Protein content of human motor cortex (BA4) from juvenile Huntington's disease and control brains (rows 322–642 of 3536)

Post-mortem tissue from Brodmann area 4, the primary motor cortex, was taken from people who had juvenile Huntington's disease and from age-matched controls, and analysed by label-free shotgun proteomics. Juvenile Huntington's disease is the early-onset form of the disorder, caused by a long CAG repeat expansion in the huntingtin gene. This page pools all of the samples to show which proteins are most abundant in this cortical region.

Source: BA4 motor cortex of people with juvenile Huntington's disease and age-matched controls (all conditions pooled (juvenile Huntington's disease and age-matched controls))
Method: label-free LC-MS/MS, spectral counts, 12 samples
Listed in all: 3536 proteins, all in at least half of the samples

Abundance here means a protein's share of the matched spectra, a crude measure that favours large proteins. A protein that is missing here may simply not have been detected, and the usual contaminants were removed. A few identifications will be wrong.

Symbol,Accession,Protein,Share (ppm)
NDUFS3,O75489,"NADH dehydrogenase [ubiquinone] iron-sulfur protein 3, mitochondrial",700
IPO5,O00410,Importin-5,700
MT-CO2,P00403,Cytochrome c oxidase subunit 2,690
ARPC1A,Q92747,Actin-related protein 2/3 complex subunit 1A,690
ATP6V0D1,P61421,V-type proton ATPase subunit d 1,690
CAPZA2,P47755,F-actin-capping protein subunit alpha-2,690
LGALS1,P09382,Galectin-1,690
FLOT1,O75955,Flotillin-1,690
AP2B1,P63010,AP-2 complex subunit beta,690
IARS2,Q9NSE4,"Isoleucine--tRNA ligase, mitochondrial",680
HSPG2,P98160,Basement membrane-specific heparan sulfate proteoglycan core protein,680
PEA15,Q15121,Astrocytic phosphoprotein PEA-15,680
PRKDC,P78527,DNA-dependent protein kinase catalytic subunit,680
ECHS1,P30084,"Enoyl-CoA hydratase, mitochondrial",680
GARS1,P41250,Glycine--tRNA ligase,670
PRDX3,P30048,"Thioredoxin-dependent peroxide reductase, mitochondrial",670
ACOT7,O00154,Cytosolic acyl coenzyme A thioester hydrolase,670
COX4I1,P13073,"Cytochrome c oxidase subunit 4 isoform 1, mitochondrial",670
COX5A,P20674,"Cytochrome c oxidase subunit 5A, mitochondrial",670
PURA,Q00577,Transcriptional activator protein Pur-alpha,670
VDAC2,P45880,Non-selective voltage-gated ion channel VDAC2,670
ARHGDIA,P52565,Rho GDP-dissociation inhibitor 1,670
AP3B2,Q13367,AP-3 complex subunit beta-2,670
ATP8A1,Q9Y2Q0,Phospholipid-transporting ATPase IA,670
OGDHL,Q9ULD0,"2-oxoglutarate dehydrogenase-like, mitochondrial",670
ANK2,E9PCH6,Ankyrin-2,660
AKR1B1,P15121,Aldo-keto reductase family 1 member B1,660
PLXNA4,Q9HCM2,Plexin-A4,660
VCL,P18206,Vinculin,660
AP3D1,O14617,AP-3 complex subunit delta-1,650
ACTR2,P61160,Actin-related protein 2,650
NDUFA10,O95299,"NADH dehydrogenase [ubiquinone] 1 alpha subcomplex subunit 10, mitochondrial",650
DMTN,Q08495,Dematin,650
ALDH1A1,P00352,Aldehyde dehydrogenase 1A1,650
DMXL2,Q8TDJ6,DmX-like protein 2,640
KBTBD11,O94819,Kelch repeat and BTB domain-containing protein 11,640
ANK3,Q12955,Ankyrin-3,640
HNRNPA3,P51991,Heterogeneous nuclear ribonucleoprotein A3,640
ACAA2,P42765,"3-ketoacyl-CoA thiolase, mitochondrial",640
DLST,P36957,"Dihydrolipoyllysine-residue succinyltransferase component of 2-oxoglutarate dehydrogenase complex, mitochondrial",630
NAPG,Q99747,Gamma-soluble NSF attachment protein,630
RAC1,P63000,Ras-related C3 botulinum toxin substrate 1,630
CAPZB,B1AK87,F-actin-capping protein subunit beta,630
GSTP1,P09211,Glutathione S-transferase P,630
PPFIA3,O75145,Liprin-alpha-3,630
PHYHIPL,Q96FC7,Phytanoyl-CoA hydroxylase-interacting protein-like,620
YWHAH,Q04917,14-3-3 protein eta,620
PI4KA,P42356,Phosphatidylinositol 4-kinase alpha,620
GNAZ,P19086,Guanine nucleotide-binding protein G(z) subunit alpha,620
SKP1,P63208,S-phase kinase-associated protein 1,620
RAB7A,P51149,Ras-related protein Rab-7a,620
IGHG1,P01857,Immunoglobulin heavy constant gamma 1,620
TUBB,P07437,Tubulin beta chain,620
ATP6V1E1,P36543,V-type proton ATPase subunit E 1,610
SNCG,O76070,Gamma-synuclein,610
PRKAR2B,P31323,cAMP-dependent protein kinase type II-beta regulatory subunit,610
LSAMP,Q13449,Limbic system-associated membrane protein,610
LRRC47,Q8N1G4,Leucine-rich repeat-containing protein 47,610
CASKIN1,Q8WXD9,Caskin-1,610
PDXK,O00764,Pyridoxal kinase,610
RPL4,P36578,Large ribosomal subunit protein uL4,610
APOE,P02649,Apolipoprotein E,600
ARPC2,O15144,Actin-related protein 2/3 complex subunit 2,600
CADM2,Q8N3J6,Cell adhesion molecule 2,600
VDAC3,Q9Y277,Non-selective voltage-gated ion channel VDAC3,600
YARS1,P54577,"Tyrosine--tRNA ligase, cytoplasmic",600
PTPN11,Q06124,Tyrosine-protein phosphatase non-receptor type 11,600
HBD,P02042,Hemoglobin subunit delta,600
SLC4A4,Q9Y6R1,Electrogenic sodium bicarbonate cotransporter 1,600
USO1,O60763,General vesicular transport factor p115,600
CORO1A,P31146,Coronin-1A,600
CA1,P00915,Carbonic anhydrase 1,600
GSTM2,P28161,Glutathione S-transferase Mu 2,600
COL6A3,E7ENL6,Collagen alpha-3(VI) chain,600
LTA4H,P09960,Leukotriene A-4 hydrolase,590
EEA1,Q15075,Early endosome antigen 1,590
HOMER1,Q86YM7,Homer protein homolog 1,590
ATP1A2,P50993,Sodium/potassium-transporting ATPase subunit alpha-2,590
ACTR3B,Q9P1U1,Actin-related protein 3B,590
FKBP4,Q02790,Peptidyl-prolyl cis-trans isomerase FKBP4,590
PPP1R7,Q15435,Protein phosphatase 1 regulatory subunit 7,590
ATP6V1D,Q9Y5K8,V-type proton ATPase subunit D,590
ACSL6,Q9UKU0,Long-chain-fatty-acid--CoA ligase 6,590
MTCH2,Q9Y6C9,Mitochondrial carrier homolog 2,590
CISD1,Q9NZ45,CDGSH iron-sulfur domain-containing protein 1,590
CYRIB,Q9NUQ9,CYFIP-related Rac1 interactor B,580
NPTN,Q9Y639,Neuroplastin,580
XRCC6,P12956,X-ray repair cross-complementing protein 6,580
DYNC1LI1,Q9Y6G9,Cytoplasmic dynein 1 light intermediate chain 1,580
OTUB1,Q96FW1,Ubiquitin thioesterase OTUB1,580
TPPP,O94811,Tubulin polymerization-promoting protein,570
FBXO2,Q9UK22,F-box only protein 2,570
MYL6,P60660,Myosin light polypeptide 6,570
CYC1,P08574,"Cytochrome c1, heme protein, mitochondrial",570
GDAP1,Q8TB36,Ganglioside-induced differentiation-associated protein 1,570
EPHX1,P07099,Epoxide hydrolase 1,570
CYB5R3,P00387,NADH-cytochrome b5 reductase 3,570
LAP3,P28838,Cytosol aminopeptidase,570
SFXN1,Q9H9B4,Sideroflexin-1,570
ANXA2,P07355,Annexin A2,570
VAPA,Q9P0L0,Vesicle-associated membrane protein-associated protein A,570
PDXP,Q96GD0,Chronophin,570
AK1,P00568,Adenylate kinase isoenzyme 1,570
LANCL1,O43813,Glutathione S-transferase LANCL1,560
HPCAL1,P37235,Hippocalcin-like protein 1,560
HUWE1,Q7Z6Z7,E3 ubiquitin-protein ligase HUWE1,560
CAT,P04040,Catalase,560
LOC102724023,A0A0B4J2D5,Uncharacterized protein,560
CTTN,Q14247,Src substrate cortactin,560
OPCML,Q14982,Opioid-binding protein/cell adhesion molecule,560
PIN1,Q13526,Peptidyl-prolyl cis-trans isomerase NIMA-interacting 1,560
YWHAB,P31946,14-3-3 protein beta/alpha,560
EEF1G,P26641,Elongation factor 1-gamma,560
CLTB,P09497,Clathrin light chain B,560
SLC17A7,Q9P2U7,Vesicular glutamate transporter 1,560
GSTO1,P78417,Glutathione S-transferase omega-1,550
DDB1,Q16531,DNA damage-binding protein 1,550
CPNE5,Q9HCH3,Copine-5,550
PADI2,Q9Y2J8,Protein-arginine deiminase type-2,550
NHERF1,O14745,Na(+)/H(+) exchange regulatory cofactor NHE-RF1,550
DHX9,Q08211,ATP-dependent RNA helicase A,550
UQCRFS1,P47985,"Cytochrome b-c1 complex subunit Rieske, mitochondrial",550
YWHAQ,P27348,14-3-3 protein theta,550
ATP5F1C,P36542,"ATP synthase F(1) complex subunit gamma, mitochondrial",550
ETFB,P38117,Electron transfer flavoprotein subunit beta,540
FTL,P02792,Ferritin light chain,540
LAMB2,P55268,Laminin subunit beta-2,540
PREP,P48147,Prolyl endopeptidase,540
PRDX5,P30044,"Peroxiredoxin-5, mitochondrial",540
RAB2A,P61019,Ras-related protein Rab-2A,540
HSPB1,P04792,Heat shock protein beta-1,540
HNRNPR,O43390,Heterogeneous nuclear ribonucleoprotein R,540
HAPLN1,P10915,Hyaluronan and proteoglycan link protein 1,540
ARHGEF7,Q14155,Rho guanine nucleotide exchange factor 7,540
UQCRB,P14927,Cytochrome b-c1 complex subunit 7,530
SEPTIN4,O43236,Septin-4,530
DYNC1LI2,O43237,Cytoplasmic dynein 1 light intermediate chain 2,530
GLO1,Q04760,Lactoylglutathione lyase,530
CSRP1,P21291,Cysteine and glycine-rich protein 1,530
ARHGEF2,Q92974,Rho guanine nucleotide exchange factor 2,530
HNRNPU,Q00839,Heterogeneous nuclear ribonucleoprotein U,530
SLC25A3,Q00325,Solute carrier family 25 member 3,530
ENPP6,Q6UWR7,Glycerophosphocholine cholinephosphodiesterase ENPP6,530
NDRG1,Q92597,Protein NDRG1,530
ESD,P10768,S-formylglutathione hydrolase,530
ACTR3,P61158,Actin-related protein 3,530
NDUFV2,P19404,"NADH dehydrogenase [ubiquinone] flavoprotein 2, mitochondrial",530
EFHD2,Q96C19,EF-hand domain-containing protein D2,530
CLIP2,Q9UDT6,CAP-Gly domain-containing linker protein 2,530
MAPRE3,Q9UPY8,Microtubule-associated protein RP/EB family member 3,520
NDUFB9,Q9Y6M9,NADH dehydrogenase [ubiquinone] 1 beta subcomplex subunit 9,520
DLG1,Q12959,Disks large homolog 1,520
AHCY,P23526,Adenosylhomocysteinase,520
STMN1,P16949,Stathmin,520
PGD,P52209,"6-phosphogluconate dehydrogenase, decarboxylating",520
LASP1,Q14847,LIM and SH3 domain protein 1,520
PDHX,O00330,"Pyruvate dehydrogenase protein X component, mitochondrial",520
PIP4K2B,P78356,Phosphatidylinositol 5-phosphate 4-kinase type-2 beta,520
EPRS1,P07814,Bifunctional glutamate/proline--tRNA ligase,520
ATP1B2,P14415,Sodium/potassium-transporting ATPase subunit beta-2,520
CDH13,P55290,Cadherin-13,510
NCL,P19338,Nucleolin,510
PAFAH1B1,P43034,Platelet-activating factor acetylhydrolase IB subunit beta,510
GRHPR,Q9UBQ7,Glyoxylate reductase/hydroxypyruvate reductase,510
AK5,Q9Y6K8,Adenylate kinase isoenzyme 5,510
RUFY3,Q7L099,Protein RUFY3,510
HAPLN2,Q9GZV7,Hyaluronan and proteoglycan link protein 2,510
CARS1,P49589,"Cysteine--tRNA ligase, cytoplasmic",510
AK4,P27144,"Adenylate kinase 4, mitochondrial",510
XRCC5,P13010,X-ray repair cross-complementing protein 5,510
SNCA,P37840,Alpha-synuclein,510
CDH2,P19022,Cadherin-2,510
RTCB,Q9Y3I0,RNA-splicing ligase RtcB homolog,510
NPM1,P06748,Nucleophosmin,510
AGL,P35573,Glycogen debranching enzyme,510
HNRNPA1,P09651,Heterogeneous nuclear ribonucleoprotein A1,510
RAB3C,Q96E17,Ras-related protein Rab-3C,500
TALDO1,P37837,Transaldolase,500
HAGH,Q16775,"Hydroxyacylglutathione hydrolase, mitochondrial",500
PCSK1N,Q9UHG2,ProSAAS,500
HSPE1,P61604,"10 kDa heat shock protein, mitochondrial",500
RAN,P62826,GTP-binding nuclear protein Ran,500
SLC12A2,P55011,Solute carrier family 12 member 2,500
ATP6V1G2,O95670,V-type proton ATPase subunit G 2,500
CAMK2G,Q13555,Calcium/calmodulin-dependent protein kinase type II subunit gamma,500
CMPK1,P30085,UMP-CMP kinase,500
ILF3,Q12906,Interleukin enhancer-binding factor 3,500
ETFA,P13804,"Electron transfer flavoprotein subunit alpha, mitochondrial",500
PTPA,A6PVN5,Serine/threonine-protein phosphatase 2A activator,490
NTM,Q9P121,Neurotrimin,490
DNAJC5,Q9H3Z4,DnaJ homolog subfamily C member 5,490
CLIC4,Q9Y696,Chloride intracellular channel protein 4,490
BCAS1,H0Y542,Breast carcinoma-amplified sequence 1,490
CRIP2,P52943,Cysteine-rich protein 2,490
NBEA,Q8NFP9,Neurobeachin,490
CAND1,Q86VP6,Cullin-associated NEDD8-dissociated protein 1,490
PFN1,P07737,Profilin-1,490
SCAI,Q8N9R8,Protein SCAI,490
PDIA6,Q15084,Protein disulfide-isomerase A6,480
CAPN1,P07384,Calpain-1 catalytic subunit,480
RPS4X,P62701,"Small ribosomal subunit protein eS4, X isoform",480
PACS1,Q6VY07,Phosphofurin acidic cluster sorting protein 1,480
TUBB8,Q3ZCM7,Tubulin beta-8 chain,480
TPM4,P67936,Tropomyosin alpha-4 chain,480
MTHFD1,P11586,"C-1-tetrahydrofolate synthase, cytoplasmic",480
BLVRB,P30043,Flavin reductase (NADPH),480
HNRNPM,P52272,Heterogeneous nuclear ribonucleoprotein M,480
IDH3G,P51553,"Isocitrate dehydrogenase [NAD] subunit gamma, mitochondrial",480
FGB,P02675,Fibrinogen beta chain,480
GSTM3,P21266,Glutathione S-transferase Mu 3,480
FGA,P02671,Fibrinogen alpha chain,480
VAT1L,Q9HCJ6,Synaptic vesicle membrane protein VAT-1 homolog-like,480
LANCL2,Q9NS86,LanC-like protein 2,480
HSD17B4,P51659,Peroxisomal multifunctional enzyme type 2,480
DYNC1I1,O14576,Cytoplasmic dynein 1 intermediate chain 1,480
UBXN6,Q9BZV1,UBX domain-containing protein 6,480
SDHB,P21912,"Succinate dehydrogenase [ubiquinone] iron-sulfur subunit, mitochondrial",480
CDK5,Q00535,Cyclin-dependent kinase 5,470
GSS,P48637,Glutathione synthetase,470
ME3,Q16798,"NADP-dependent malic enzyme, mitochondrial",470
CNRIP1,Q96F85,CB1 cannabinoid receptor-interacting protein 1,470
PPP2CB,P62714,Serine/threonine-protein phosphatase 2A catalytic subunit beta isoform,470
SV2B,Q7L1I2,Synaptic vesicle glycoprotein 2B,470
PPIB,P23284,Peptidyl-prolyl cis-trans isomerase B,470
DBI,P07108,Acyl-CoA-binding protein,470
ATAD3A,Q9NVI7,ATPase family AAA domain-containing protein 3A,470
ARHGAP1,Q07960,Rho GTPase-activating protein 1,470
S100B,P04271,Protein S100-B,470
NCEH1,Q6PIU2,Neutral cholesterol ester hydrolase 1,470
KTN1,Q86UP2,Kinectin,470
OXR1,Q8N573,Oxidation resistance protein 1,470
RAP1B,P61224,Ras-related protein Rap-1b,470
RAB11B,Q15907,Ras-related protein Rab-11B,470
ABHD10,Q9NUJ1,"Palmitoyl-protein thioesterase ABHD10, mitochondrial",460
SUCLG1,P53597,"Succinate--CoA ligase [ADP/GDP-forming] subunit alpha, mitochondrial",460
ACAT2,Q9BWD1,"Acetyl-CoA acetyltransferase, cytosolic",460
APOA1,P02647,Apolipoprotein A-I,460
NAXE,Q8NCW5,NAD(P)H-hydrate epimerase,460
EPN1,Q9Y6I3,Epsin-1,460
SCN2A,Q99250,Sodium channel protein type 2 subunit alpha,460
THY1,P04216,Thy-1 membrane glycoprotein,460
APMAP,Q9HDC9,Adipocyte plasma membrane-associated protein,460
FABP3,P05413,"Fatty acid-binding protein, heart",460
VAPB,O95292,Vesicle-associated membrane protein-associated protein B/C,460
LRP1,Q07954,Prolow-density lipoprotein receptor-related protein 1,460
GNAS,P63092,Guanine nucleotide-binding protein G(s) subunit alpha isoforms short,460
HNRNPH2,P55795,Heterogeneous nuclear ribonucleoprotein H2,460
CSE1L,P55060,Exportin-2,460
GNL1,P36915,Guanine nucleotide-binding protein-like 1,460
PAICS,P22234,Bifunctional phosphoribosylaminoimidazole carboxylase/phosphoribosylaminoimidazole succinocarboxamide synthetase,460
KCNAB2,Q13303,Voltage-gated potassium channel subunit beta-2,460
ESYT1,Q9BSJ8,Extended synaptotagmin-1,450
GNB2,P62879,Guanine nucleotide-binding protein G(I)/G(S)/G(T) subunit beta-2,450
UBE2O,Q9C0C9,(E3-independent) E2 ubiquitin-conjugating enzyme,450
CEP170B,Q9Y4F5,Centrosomal protein of 170 kDa protein B,450
SND1,Q7KZF4,Staphylococcal nuclease domain-containing protein 1,450
ADH5,P11766,Alcohol dehydrogenase class-3,450
NEGR1,Q7Z3B1,Neuronal growth regulator 1,450
NAPA,P54920,Alpha-soluble NSF attachment protein,450
HP,P00738,Haptoglobin,450
CLU,P10909,Clusterin,450
AFG3L2,Q9Y4W6,Mitochondrial inner membrane m-AAA protease component AFG3L2,450
MADD,Q8WXG6,MAP kinase-activating death domain protein,450
CADM4,Q8NFZ8,Cell adhesion molecule 4,450
CRAT,P43155,Carnitine O-acetyltransferase,450
PPP1CB,P62140,Serine/threonine-protein phosphatase PP1-beta catalytic subunit,450
XPO1,O14980,Exportin-1,450
ITPR1,Q14643,"Inositol 1,4,5-trisphosphate-gated calcium channel ITPR1",450
PPP2R1A,P30153,Serine/threonine-protein phosphatase 2A 65 kDa regulatory subunit A alpha isoform,440
GPHN,Q9NQX3,Gephyrin,440
PRRT2,Q7Z6L0,Proline-rich transmembrane protein 2,440
RPN1,P04843,Dolichyl-diphosphooligosaccharide--protein glycosyltransferase subunit 1,440
CAB39,Q9Y376,Calcium-binding protein 39,440
SLC25A22,Q9H936,Mitochondrial glutamate carrier 1,440
RPL6,Q02878,Large ribosomal subunit protein eL6,440
RAB10,P61026,Ras-related protein Rab-10,430
ACO1,P21399,Cytoplasmic aconitate hydratase,430
GRIA2,P42262,Glutamate receptor 2,430
PCBP1,Q15365,Poly(rC)-binding protein 1,430
AK3,Q9UIJ7,"GTP:AMP phosphotransferase AK3, mitochondrial",430
NAXD,Q8IW45,ATP-dependent (S)-NAD(P)H-hydrate dehydratase,430
AIFM1,O95831,"Apoptosis-inducing factor 1, mitochondrial",430
ERMN,Q8TAM6,Ermin,430
USP9X,Q93008,Ubiquitin carboxyl-terminal hydrolase 9X,430
MYL12B/MYL12A,O14950,Myosin regulatory light chain 12B,430
CTBP1,Q13363,C-terminal-binding protein 1,430
H3-3A,P84243,Histone H3.3,430
FXYD6,Q9H0Q3,FXYD domain-containing ion transport regulator 6,430
DCLK1,O15075,Serine/threonine-protein kinase DCLK1,430
PSMC3,R4GNH3,26S proteasome regulatory subunit 6A,430
DPP10,Q8N608,Inactive dipeptidyl peptidase 10,430
CDC42,P60953,Cell division control protein 42 homolog,430
GPR158,Q5T848,Metabotropic glycine receptor,430
ANLN,Q9NQW6,Anillin,420
HP1BP3,Q5SSJ5,Heterochromatin protein 1-binding protein 3,420
CSNK2A1,P68400,Casein kinase II subunit alpha,420
GPRIN1,Q7Z2K8,G protein-regulated inducer of neurite outgrowth 1,420
NAMPT,P43490,Nicotinamide phosphoribosyltransferase,420
RHOA,P61586,Transforming protein RhoA,420
SYT7,O43581,Synaptotagmin-7,420
RNH1,P13489,Ribonuclease inhibitor,420
GNAQ,P50148,Guanine nucleotide-binding protein G(q) subunit alpha,420
SFPQ,P23246,"Splicing factor, proline- and glutamine-rich",420
WARS1,P23381,"Tryptophan--tRNA ligase, cytoplasmic",420
IRGQ,Q8WZA9,Immunity-related GTPase family Q protein,420
TBCD,Q9BTW9,Tubulin-specific chaperone D,420
ACADVL,P49748,"Very long-chain specific acyl-CoA dehydrogenase, mitochondrial",420
DNAJA1,P31689,DnaJ homolog subfamily A member 1,410
PCDH1,Q08174,Protocadherin-1,410
RPLP0,P05388,Large ribosomal subunit protein uL10,410
DNAJC11,Q9NVH1,DnaJ homolog subfamily C member 11,410
LMNB2,Q03252,Lamin-B2,410
RAB3GAP2,Q9H2M9,Rab3 GTPase-activating protein non-catalytic subunit,410
PABPC1,P11940,Polyadenylate-binding protein 1,410
STXBP5,Q5T5C0,Syntaxin-binding protein 5,410
CPNE6,O95741,Copine-6,410
AKR1A1,P14550,Aldo-keto reductase family 1 member A1,410
RPL3,P39023,Large ribosomal subunit protein uL3,410
VAT1,Q99536,Synaptic vesicle membrane protein VAT-1 homolog,410
KIF2A,O00139,Kinesin-like protein KIF2A,410
MAP2K4,P45985,Dual specificity mitogen-activated protein kinase kinase 4,410